Title: UBX domain-containing protein 11 (Ubxn11) in Mus musculus [Q9D572]

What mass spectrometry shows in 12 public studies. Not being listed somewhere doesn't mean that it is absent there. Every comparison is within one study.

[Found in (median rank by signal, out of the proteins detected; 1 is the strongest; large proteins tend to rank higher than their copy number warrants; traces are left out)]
* sperm — #1200 of 4200 (3 studies, 910 to 1200)
* round spermatids — #2800 of 6100 (2 studies)
* testis — #3300 of 5900 (5 studies, 780 to 6500)
* brain endothelial cells — #4700 of 7200 (1 study)

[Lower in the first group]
* Myc knockout vs control — splenic follicular B cells from mice, sorted and activated in culture with anti-IgM and IL-4 for 24 h — quantified only in Control (n=3)
* Mov10l1 conditional knockout vs littermate control — testes of adult mice — 2.9× (n=5)